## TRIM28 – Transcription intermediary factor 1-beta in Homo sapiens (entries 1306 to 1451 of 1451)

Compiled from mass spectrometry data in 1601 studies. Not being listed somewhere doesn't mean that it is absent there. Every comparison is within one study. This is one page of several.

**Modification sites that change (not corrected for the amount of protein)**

  S19 phosphorylation (Q13263): human OVCAR5 ovarian cancer cells; cisplatin for 24 h vs untreated, V5 control cells: 1.5x higher (n=4)
  S19 phosphorylation (Q13263): human retinal pigment epithelial cells; USP7 inhibitor (4 h) vs untreated: 1.4x lower (n=2)
  S258 phosphorylation (Q13263): human PANC-1 pancreatic carcinoma cells; vvDD-IL2 vaccinia virus infection vs mock: 1.4x lower (n=4)
  S258 phosphorylation (Q13263): human pluripotent stem cells differentiating into cerebral organoids; 8 days vs 0 min of differentiation: 1.5x lower (n=4)
  S26 phosphorylation (Q13263): human PANC-1 pancreatic carcinoma cells; vvDD-IL2 vaccinia virus infection vs mock: 1.6x higher (n=4)
  S26 phosphorylation (Q13263): human skin-derived mast cells cultured from skin; SCF (30 min) vs untreated: 2.3x higher (n=3)
  S26 phosphorylation (Q13263): human skin-derived mast cells cultured from foreskin tissue; SCF (30 min) vs untreated: 2.3x higher (n=3)
  S26 phosphorylation (Q13263): human U251 glioblastoma cells; 10 µM L41 (72 h) vs untreated: 2.1x higher (n=4)
  S43 phosphorylation (Q13263): human PANC-1 pancreatic carcinoma cells; vvDD-IL2 vaccinia virus infection vs mock: 1.5x higher (n=4)
  S437 phosphorylation (Q13263): human cardiac myocytes (HCM) in culture; 10% serum (10 min) vs untreated: 27x higher (n=4)
  S437 phosphorylation (Q13263): human DLD-1 cells; 10% serum (10 min) vs untreated: 310x higher (n=4)
  S437 phosphorylation (Q13263): human SU-DHL-4 cells; additional 10% serum (10 min) vs untreated: 9x higher (n=4)
  S440 phosphorylation (Q13263): human iPSC-derived alveolar epithelial type 2 cells carrying doxycycline-inducible KRAS G12D; doxycycline-induced KRAS G12D vs vehicle: 1.3x lower (n=4)
  S471 phosphorylation (Q13263): human BL-2 Burkitt lymphoma cells; 30 min anti-IgM stimulation vs unstimulated, both with DMSO solvent: 2.6x higher (n=2)
  S471 phosphorylation (Q13263): human retinal pigment epithelial cells; okadaic acid vs untreated: 1.5x higher (n=3)
  S471 phosphorylation (Q13263): human SW-480 colorectal adenocarcinoma cells; LB-100 (4 µM, 12 h) vs untreated: quantified only in LB-100 (n=4)
  S471 phosphorylation (Q13263): human SW837 colorectal cancer cells; MRTX1257 (72 h) vs DMSO: 1.5x higher (n=4)
  S473 phosphorylation (Q13263): human 5637 bladder cancer cells; hypoxia and glucose deprivation vs normoxia and glucose-replete: 2.7x higher (n=3)
  S473 phosphorylation (Q13263): human A549 cells; HBSS starvation (1 h) vs fed DMEM: 1.9x higher (n=6)
  S473 phosphorylation (Q13263): human A549-ACE2 cells; SARS-CoV-2 infection (24 h) vs mock: 2.2x higher (n=3)
  S473 phosphorylation (Q13263): human ACHN kidney cancer cells with RICTOR shRNA vs human ACHN kidney cancer cells with scrambled shRNA; RICTOR shRNA vs scrambled shRNA, both not irradiated: 2x higher (n=4)
  S473 phosphorylation (Q13263): human ACHN kidney cancer cells with RICTOR shRNA vs human ACHN kidney cancer cells with scrambled shRNA; RICTOR shRNA vs scrambled shRNA, both after ionizing irradiation: 1.9x higher (n=4)
  S473 phosphorylation (Q13263): human BL-2 Burkitt lymphoma cells; 30 min anti-IgM stimulation vs unstimulated, both with DMSO solvent: 1.8x higher (n=2)
  S473 phosphorylation (Q13263): human cardiac myocytes (HCM) in culture; 10% serum (10 min) vs untreated: 2.3x higher (n=4)
  S473 phosphorylation (Q13263): human coronary artery endothelial cells in culture; VEGFA (15 min) vs untreated: 3.9x higher (n=4)
  S473 phosphorylation (Q13263): human DLD-1 cells; 10% serum (10 min) vs untreated: 2.7x higher (n=4)
  S473 phosphorylation (Q13263): human H1975 lung adenocarcinoma cells; osimertinib-resistant AZR4 vs sensitive parental, both treated with 50 nM osimertinib for 1 h: 1.5x higher (n=3)
  S473 phosphorylation (Q13263): human HaCaT cells; 10% serum (10 min) vs untreated: 1.7x higher (n=4)
  S473 phosphorylation (Q13263): human HCT116 cells; Salmonella infection (30 min) vs uninfected: 4.1x higher (n=3)
  S473 phosphorylation (Q13263): human HCT116 cells; Salmonella infection (2 h) vs uninfected: 3.4x higher (n=3)
  S473 phosphorylation (Q13263): left ventricle myocardium of adult humans; advanced heart failure vs non-failing control: 2.8x higher (n=8)
  S473 phosphorylation (Q13263): human foreskin fibroblast HFF-1 cells; monkeypox virus infection (12 h) vs mock: 2x higher (n=5)
  S473 phosphorylation (Q13263): human foreskin fibroblast HFF-1 cells; monkeypox virus infection (24 h) vs mock: 3.6x higher (n=5)
  S473 phosphorylation (Q13263): human HMEC-1 microvascular endothelial cells; cardiac progenitor cell EVs (30 min) vs PBS: 1.6x lower (n=3)
  S473 phosphorylation (Q13263): human Jurkat T cells; activation for 15 min vs unstimulated: 11x higher (n=3)
  S473 phosphorylation (Q13263): human Jurkat T cells; activation for 6 h vs unstimulated: 7.4x higher (n=3)
  S473 phosphorylation (Q13263): human Jurkat T cells; activation for 18 h vs unstimulated: 3.6x higher (n=3)
  S473 phosphorylation (Q13263): human MDA-MB-231 breast cancer cells; 500 nM HSND80 (4 h) vs DMSO: 3.6x lower (n=4)
  S473 phosphorylation (Q13263): human PANC-1 pancreatic carcinoma cells; vvDD-IL2 vaccinia virus infection vs mock: 1.6x higher (n=4)
  S473 phosphorylation (Q13263): human retinal pigment epithelial cells; USP7 inhibitor (2 h) vs untreated: 1.5x higher (n=3)
  S473 phosphorylation (Q13263): human retinal pigment epithelial cells; USP7 inhibitor (4 h) vs untreated: 1.4x higher (n=2)
  S473 phosphorylation (Q13263): human retinal pigment epithelial cells; okadaic acid vs untreated: 2.2x higher (n=3)
  S473 phosphorylation (Q13263): human RPE-1 retinal pigment epithelial cells; DYRK1A(WT)-SFB overexpression vs parental: 1.4x lower (n=4)
  S473 phosphorylation (Q13263): differentiated human SGBS adipocytes at day 12; 2 µM rosiglitazone vs solvent control: 1.9x lower (n=4)
  S473 phosphorylation (Q13263): human SH-SY5Y neuroblastoma cells stably expressing TrkB; BDNF for 45 min vs unstimulated: 3.1x higher (n=3)
  S473 phosphorylation (Q13263): human skin-derived mast cells cultured from skin; SCF (8 min) vs untreated: 9.6x higher (n=3)
  S473 phosphorylation (Q13263): human skin-derived mast cells cultured from skin; SCF (30 min) vs untreated: 19x higher (n=3)
  S473 phosphorylation (Q13263): human skin-derived mast cells cultured from foreskin tissue; SCF (8 min) vs untreated: 13x higher (n=3)
  S473 phosphorylation (Q13263): human skin-derived mast cells cultured from foreskin tissue; SCF (30 min) vs untreated: 19x higher (n=3)
  S473 phosphorylation (Q13263): human SW-480 colorectal adenocarcinoma cells; LB-100 (4 µM, 12 h) vs untreated: 4x higher (n=4)
  S473 phosphorylation (Q13263): CMAS knockout THP-1 macrophages stimulated with LPS; lipid-tethered Siglec-9 glycopolypeptide vs vehicle, both with LPS for 5 min: 1.6x higher (n=3)
  S473 phosphorylation (Q13263): human U251 glioblastoma cells; 10 µM L41 (72 h) vs untreated: 2x higher (n=4)
  S473 phosphorylation (Q13263): human U2OS osteosarcoma cells; ionizing irradiation vs untreated, urea lysis: 2.6x higher (n=3)
  S473 phosphorylation (Q13263): human U2OS osteosarcoma cells; ionizing irradiation vs untreated, RNA-Bee lysis: 2.6x higher (n=3)
  S479 phosphorylation (Q13263): human retinal pigment epithelial cells; USP7 inhibitor (2 h) vs untreated: 1.5x higher (n=3)
  S479 phosphorylation (Q13263): human retinal pigment epithelial cells; USP7 inhibitor (4 h) vs untreated: 1.4x higher (n=2)
  S479 phosphorylation (Q13263): human retinal pigment epithelial cells; okadaic acid vs untreated: 1.7x higher (n=3)
  S479 phosphorylation (Q13263): human SW837 colorectal cancer cells; MRTX1257 (72 h) vs DMSO: 1.3x lower (n=4)
  S489 phosphorylation (Q13263): human BL-2 Burkitt lymphoma cells; 30 min anti-IgM stimulation vs unstimulated, both with DMSO solvent: 1.5x higher (n=2)
  S489 phosphorylation (Q13263): human BT-474 cells; 10% serum (10 min) vs untreated: 2x higher (n=4)
  S489 phosphorylation (Q13263): human cardiac myocytes (HCM) in culture; 10% serum (10 min) vs untreated: 3.4x higher (n=4)
  S489 phosphorylation (Q13263): human DLD-1 cells; 10% serum (10 min) vs untreated: 1.9x higher (n=4)
  S489 phosphorylation (Q13263): human HaCaT cells; 10% serum (10 min) vs untreated: 2.1x higher (n=4)
  S489 phosphorylation (Q13263): human HCT116 cells; Salmonella infection (30 min) vs uninfected: 2.1x higher (n=3)
  S489 phosphorylation (Q13263): human HCT116 cells; Salmonella infection for 2 h vs 30 min: 2.4x lower (n=3)
  S489 phosphorylation (Q13263): human OVCAR5 ovarian cancer cells; cisplatin for 24 h vs untreated, V5-CT45 cells: 3.7x lower (n=4)
  S489 phosphorylation (Q13263): human OVCAR-8 ovarian cancer cells; brigatinib (2.5 µM, 1 h) vs untreated: 1.6x lower (n=3)
  S489 phosphorylation (Q13263): human retinal pigment epithelial cells; okadaic acid vs untreated: 2.4x higher (n=3)
  S489 phosphorylation (Q13263): human skin-derived mast cells cultured from skin; SCF (8 min) vs untreated: quantified only in SCF 8 min (n=3)
  S489 phosphorylation (Q13263): human pluripotent stem cells differentiating into cerebral organoids; 4 days vs 0 min of differentiation: 1.4x lower (n=4)
  S489 phosphorylation (Q13263): human pluripotent stem cells differentiating into cerebral organoids; 8 days vs 0 min of differentiation: 1.6x lower (n=4)
  S489 phosphorylation (Q13263): human SW-480 colorectal adenocarcinoma cells; LB-100 (4 µM, 12 h) vs untreated: 2.3x higher (n=4)
  S50 phosphorylation (Q13263): human BT-474 cells; 10% serum (10 min) vs untreated: 1.6x lower (n=4)
  S50 phosphorylation (Q13263): human cardiac myocytes (HCM) in culture; 10% serum (10 min) vs untreated: 3x lower (n=4)
  S50 phosphorylation (Q13263): human HaCaT cells; 10% serum (10 min) vs untreated: 1.5x lower (n=4)
  S501 phosphorylation (Q13263): human HaCaT cells; 10% serum (10 min) vs untreated: 3.2x higher (n=4)
  S501 phosphorylation (Q13263): human Jurkat T cells; activation for 18 h vs unstimulated: 2.2x higher (n=3)
  S501 phosphorylation (Q13263): human ML-1 cells; 10% serum (10 min) vs untreated: 2.6x higher (n=4)
  S501 phosphorylation (Q13263): human retinal pigment epithelial cells; okadaic acid vs untreated: 21x higher (n=3)
  S501 phosphorylation (Q13263): human RPE1 epithelial cells; DYRK1B-SFB overexpression (doxycycline, 36 h) vs DYRK1B control line: 2.1x higher (n=2)
  S501 phosphorylation (Q13263): human RPE-1 retinal pigment epithelial cells; DYRK1A(WT)-SFB overexpression vs parental: 1.9x lower (n=4)
  S501 phosphorylation (Q13263): human RPE-1 retinal pigment epithelial cells; kinase-dead DYRK1A(K188R)-SFB vs wild-type DYRK1A-SFB overexpression: 1.4x higher (n=4)
  S501 phosphorylation (Q13263): human U2OS cells; SP600125 (10 µM, 48 h) vs DMSO: 1.5x higher (n=3)
  S501 phosphorylation (Q13263): human U2OS osteosarcoma cells; ionizing irradiation vs untreated, RNA-Bee lysis: 3.2x higher (n=3)
  S594 phosphorylation (Q13263): human BT-474 cells; 10% serum (10 min) vs untreated: 1.6x lower (n=4)
  S594 phosphorylation (Q13263): human cardiac myocytes (HCM) in culture; 10% serum (10 min) vs untreated: 2x lower (n=4)
  S594 phosphorylation (Q13263): human SW837 colorectal cancer cells; MRTX1257 (72 h) vs DMSO: 1.5x higher (n=4)
  S594 phosphorylation (Q13263): CMAS knockout THP-1 macrophages stimulated with LPS; lipid-tethered Siglec-9 glycopolypeptide vs vehicle, both with LPS for 5 min: 2.5x higher (n=3)
  S598 phosphorylation (Q13263): human SW837 colorectal cancer cells; MRTX1257 (72 h) vs DMSO: 1.6x higher (n=4)
  S601 phosphorylation (Q13263): human MIA PaCa-2 pancreatic cancer cells; MRTX1257 (24 h) vs DMSO: 1.3x higher (n=4)
  S601 phosphorylation (Q13263): differentiated human SGBS adipocytes at day 12; 2 µM rosiglitazone vs solvent control: quantified only in solvent (n=4)
  S601 phosphorylation (Q13263): human SW837 colorectal cancer cells; MRTX1257 (72 h) vs DMSO: 1.4x higher (n=4)
  S624 phosphorylation (Q13263): human RMS559 rhabdomyosarcoma cells (FGFR4 V550L); LY2874455 (100 nM) vs FGF1 (100 ng/ml): 20x lower (n=3)
  S681 phosphorylation (Q13263): human OVCAR5 ovarian cancer cells; cisplatin for 24 h vs untreated, V5-CT45 cells: 2.2x higher (n=4)
  S681 phosphorylation (Q13263): human U937 cells (control clones); TNF plus Smac mimetic plus IDN-6556 vs TNF plus Smac mimetic (3 h): 6.4x lower (n=7)
  S683 phosphorylation (Q13263): human A549-ACE2 cells; SARS-CoV-2 infection (24 h) vs mock: 3x higher (n=3)
  S683 phosphorylation (Q13263): human MIA PaCa-2 pancreatic cancer cells; MRTX1257 (24 h) vs DMSO: 1.7x higher (n=4)
  S683 phosphorylation (Q13263): human OVCAR5 ovarian cancer cells; cisplatin for 24 h vs untreated, V5 control cells: 2.7x lower (n=4)
  S683 phosphorylation (Q13263): human pluripotent stem cells differentiating into cerebral organoids; 4 days vs 0 min of differentiation: 1.7x higher (n=4)
  S683 phosphorylation (Q13263): human SW837 colorectal cancer cells; MRTX1257 (72 h) vs DMSO: 1.3x lower (n=4)
  S697 phosphorylation (Q13263): human Jurkat T cells; activation for 6 h vs unstimulated: 1.8x lower (n=3)
  S697 phosphorylation (Q13263): human liver cancer cells; PIM3 overexpression vs control: 1.8x higher (n=3)
  S697 phosphorylation (Q13263): human RMS559 rhabdomyosarcoma cells (FGFR4 V550L); LY2874455 (100 nM) vs FGF1 (100 ng/ml): 33x lower (n=3)
  S697 phosphorylation (Q13263): human RPE-1 retinal pigment epithelial cells; DYRK1A(WT)-SFB overexpression vs parental: 1.8x lower (n=4)
  S697 phosphorylation (Q13263): human RPE-1 retinal pigment epithelial cells; kinase-dead DYRK1A(K188R)-SFB vs wild-type DYRK1A-SFB overexpression: 1.8x higher (n=4)
  S697 phosphorylation (Q13263): human SW837 colorectal cancer cells; MRTX1257 (72 h) vs DMSO: 1.5x lower (n=4)
  S752 phosphorylation (Q13263): human MM.1S multiple myeloma cells; 18 nM carfilzomib (24 h) vs DMSO: 8x higher (n=3)
  S756 phosphorylation (Q13263): human MM.1S multiple myeloma cells; 18 nM carfilzomib (24 h) vs DMSO: 7.2x higher (n=3)
  S757 phosphorylation (Q13263): human HaCaT cells; 10% serum (10 min) vs untreated: 330x lower (n=4)
  S784 phosphorylation (Q13263): human pancreatic ductal adenocarcinoma cells; copanlisib (24 h) vs vehicle control (24 h): 2.9x higher (n=3)
  S784 phosphorylation (Q13263): human pancreatic ductal adenocarcinoma cells; copanlisib plus subasumstat (24 h) vs vehicle control (24 h): 3x higher (n=3)
  S824 phosphorylation (Q13263): human cardiac myocytes (HCM) in culture; 10% serum (10 min) vs untreated: 1.7x lower (n=4)
  S824 phosphorylation (Q13263): human DLD-1 cells; 10% serum (10 min) vs untreated: 1.6x lower (n=4)
  T498 phosphorylation (Q13263): human retinal pigment epithelial cells; USP7 inhibitor (2 h) vs untreated: 1.3x higher (n=3)
  T498 phosphorylation (Q13263): human retinal pigment epithelial cells; okadaic acid vs untreated: 3.2x higher (n=3)
  T536 phosphorylation (Q13263): human MIA PaCa-2 cells; 10% serum (10 min) vs untreated: 86x higher (n=4)
  T536 phosphorylation (Q13263): human pluripotent stem cells differentiating into cerebral organoids; 8 days vs 0 min of differentiation: 1.5x higher (n=4)
  T541 phosphorylation (Q13263): human 5637 bladder cancer cells; hypoxia and glucose deprivation vs normoxia and glucose-replete: 3.5x higher (n=3)
  T541 phosphorylation (Q13263): human BL-2 Burkitt lymphoma cells; 30 min anti-IgM stimulation vs unstimulated, both with DMSO solvent: 1.5x higher (n=2)
  T541 phosphorylation (Q13263): human BT-474 cells; 10% serum (10 min) vs untreated: 2.3x higher (n=4)
  T541 phosphorylation (Q13263): human cardiac organoids derived from pluripotent stem cells in culture; nifedipine vs DMSO control: 1.6x lower (n=4)
  T541 phosphorylation (Q13263): human cardiac myocytes (HCM) in culture; 10% serum (10 min) vs untreated: 3.1x higher (n=4)
  T541 phosphorylation (Q13263): human DLD-1 cells; 10% serum (10 min) vs untreated: 2.2x higher (n=4)
  T541 phosphorylation (Q13263): human NCI-H358 lung cancer cells; MRTX1257 (72 h) vs DMSO: 1.4x higher (n=4)
  T541 phosphorylation (Q13263): human HCT116 cells; Salmonella infection (30 min) vs uninfected: 8x higher (n=3)
  T541 phosphorylation (Q13263): human HCT116 cells; Salmonella infection (2 h) vs uninfected: 3x higher (n=3)
  T541 phosphorylation (Q13263): human HCT116 cells; Salmonella infection for 2 h vs 30 min: 2.6x lower (n=3)
  T541 phosphorylation (Q13263): human MIA PaCa-2 cells; 10% serum (10 min) vs untreated: 1.5x higher (n=4)
  T541 phosphorylation (Q13263): human MM.1S multiple myeloma cells; z-VAD-FMK added to carfilzomib vs carfilzomib alone: 2.4x higher (n=3)
  T541 phosphorylation (Q13263): human skin-derived mast cells cultured from skin; SCF (8 min) vs untreated: 2.4x higher (n=3)
  T541 phosphorylation (Q13263): human skin-derived mast cells cultured from skin; SCF (30 min) vs untreated: 2.5x higher (n=3)
  T541 phosphorylation (Q13263): human skin-derived mast cells cultured from foreskin tissue; SCF (8 min) vs untreated: 2.4x higher (n=3)
  T541 phosphorylation (Q13263): human skin-derived mast cells cultured from foreskin tissue; SCF (30 min) vs untreated: 2.5x higher (n=3)
  T541 phosphorylation (Q13263): human pluripotent stem cells differentiating into cerebral organoids; 8 days vs 0 min of differentiation: 1.4x higher (n=4)
  T541 phosphorylation (Q13263): human SW-480 colorectal adenocarcinoma cells; LB-100 (4 µM, 12 h) vs untreated: 2.4x higher (n=4)
  T599 phosphorylation (Q13263): differentiated human SGBS adipocytes at day 12; 2 µM rosiglitazone vs solvent control: 2.7x higher (n=4)
  T620 phosphorylation (Q13263): human MIA PaCa-2 pancreatic cancer cells; MRTX1257 (24 h) vs DMSO: 1.3x higher (n=4)
  Y208 tyrosine phosphorylation (Q13263): human TMD8 B-cell lymphoma cells; CSK inhibitor (15 min) vs DMSO: 1.6x lower (n=3)
  Y208 tyrosine phosphorylation (Q13263): human TMD8 B-cell lymphoma cells; CSK inhibitor (120 min) vs DMSO: 2x lower (n=3)
  Y369 tyrosine phosphorylation (Q13263): human TMD8 B-cell lymphoma cells; CSK inhibitor (15 min) vs DMSO: 2.3x lower (n=3)
  Y369 tyrosine phosphorylation (Q13263): human TMD8 B-cell lymphoma cells; CSK inhibitor (120 min) vs DMSO: 2.2x lower (n=3)
  Y458 tyrosine phosphorylation (Q13263): human HBL1 B-cell lymphoma cells; CSK inhibitor (15 min) vs DMSO: 2.5x higher (n=3)
  Y458 tyrosine phosphorylation (Q13263): human HBL1 B-cell lymphoma cells; CSK inhibitor (120 min) vs DMSO: 2.1x higher (n=3)
  Y458 phosphorylation (Q13263): human SW620 colorectal carcinoma cells; regorafenib, selumetinib, vemurafenib and GDC-0994 combination vs vehicle: 2x higher (n=2)
  Y517 phosphorylation (Q13263): human BL-2 Burkitt lymphoma cells; 30 min anti-IgM stimulation vs unstimulated, both with DMSO solvent: 1.9x higher (n=2)
  Y517 phosphorylation (Q13263): human SW620 colorectal carcinoma cells; regorafenib, selumetinib, vemurafenib and GDC-0994 combination vs vehicle: 1.6x higher (n=2)